== Choline transporter-like 2 (Ctl2) in Drosophila melanogaster ==

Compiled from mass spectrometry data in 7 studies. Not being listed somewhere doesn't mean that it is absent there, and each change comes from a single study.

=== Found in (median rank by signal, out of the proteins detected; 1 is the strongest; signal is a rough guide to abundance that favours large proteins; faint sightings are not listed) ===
  prepupa | #610 of 6900 (1 study)
  larva | #1800 of 5100 (2 studies, 450 to 3100)
  head | #2900 of 5800 (2 studies, 2300 to 3500)
  S2R+ cells | #3000 of 4200 (1 study)
  testis | #3600 of 5700 (1 study)

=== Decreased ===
  dissected guts of adult male Drosophila melanogaster | P. entomophila infection (16 h) vs uninfected | 2× (n=5)
  dissected guts of adult female Drosophila melanogaster | P. entomophila infection (16 h) vs uninfected | 2.1× (n=5)